Arpp21 – cAMP regulated phosphoprotein 21 in Rattus norvegicus [D3ZQR3]

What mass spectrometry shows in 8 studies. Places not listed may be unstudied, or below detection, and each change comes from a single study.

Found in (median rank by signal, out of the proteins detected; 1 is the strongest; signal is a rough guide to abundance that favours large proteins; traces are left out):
* nucleus accumbens; #1900 of 5900 (2 studies, 1100 to 2600)
* medial prefrontal cortex; #2500 of 4500 (1 study)
* hippocampus; #3500 of 8000 (3 studies, 2500 to 4200)
* thymus; #2600 of 3800 (1 study)

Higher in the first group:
* hippocampus of 8.5-month-old male rats; NHE6 knockout vs wild type: 1.3x (n=7)
* membrane-enriched fraction of rat L6 myoblast cell line differentiated into myotubes; 3 days of differentiation vs undifferentiated myoblasts: 1.3x (n=3)

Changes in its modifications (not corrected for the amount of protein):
* S298 and/or S301 phosphorylation (D3ZQR3): differentiated rat L6 myotubes; hyperosmotic stress vs untreated: 2.1x lower (n=3)
* S304 phosphorylation (D3ZQR3): differentiated rat L6 myotubes; hyperosmotic stress vs untreated: 3.8x lower (n=3)
* S32 phosphorylation (D3ZQR3): differentiated rat L6 myotubes; DNP vs untreated: 3.4x lower (n=4)
* S32 phosphorylation (D3ZQR3): differentiated rat L6 myotubes; aripiprazole vs untreated: 1.7x lower (n=4)
* S342 phosphorylation (D3ZQR3): differentiated rat L6 myotubes; hyperosmotic stress vs untreated: 1.9x lower (n=3)
* S362 phosphorylation (D3ZQR3): differentiated rat L6 myotubes; thapsigargin vs untreated: 2.5x higher (n=4)
* S365 phosphorylation (D3ZQR3): differentiated rat L6 myotubes; thapsigargin vs untreated: 2.5x higher (n=4)
* S381 phosphorylation (D3ZQR3): differentiated rat L6 myotubes; DNP vs untreated: 4.2x lower (n=4)
* S381 phosphorylation (D3ZQR3): differentiated rat L6 myotubes; thapsigargin vs untreated: 2.8x higher (n=4)
* S408 phosphorylation (D3ZQR3): differentiated rat L6 myotubes; DNP vs untreated: 5.8x lower (n=4)
* S408 phosphorylation (D3ZQR3): differentiated rat L6 myotubes; aripiprazole vs untreated: 2.8x lower (n=4)
* S408 phosphorylation (D3ZQR3): differentiated rat L6 myotubes; hyperosmotic stress vs untreated: 1.8x lower (n=3)
* S416 phosphorylation (D3ZQR3): differentiated rat L6 myotubes; aripiprazole vs untreated: 2.6x lower (n=4)
* S419 phosphorylation (D3ZQR3): differentiated rat L6 myotubes; thapsigargin vs untreated: 2.3x higher (n=4)
* S419 phosphorylation (D3ZQR3): differentiated rat L6 myotubes; hyperosmotic stress vs untreated: 2.1x lower (n=3)
* T379 phosphorylation (D3ZQR3): differentiated rat L6 myotubes; aripiprazole vs untreated: 2.1x lower (n=4)
* T379 phosphorylation (D3ZQR3): differentiated rat L6 myotubes; thapsigargin vs untreated: 8x higher (n=4)